Gallus gallus MAN2A2 (Alpha-mannosidase)

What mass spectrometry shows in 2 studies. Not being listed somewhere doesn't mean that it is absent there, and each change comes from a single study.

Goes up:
chondrogenic micromass cultures from chicken embryonic limb bud chondroprogenitor cells; day 6 vs day 1 of chondrogenic culture: 1.8x (n=3)

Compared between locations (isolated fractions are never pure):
Gallus gallus embryo cells; migrasomes (collagen) vs cell body: 2.1x higher (n=3)
Gallus gallus embryo cells; migrasomes (trypsin) vs cell body: 1.8x higher (n=2)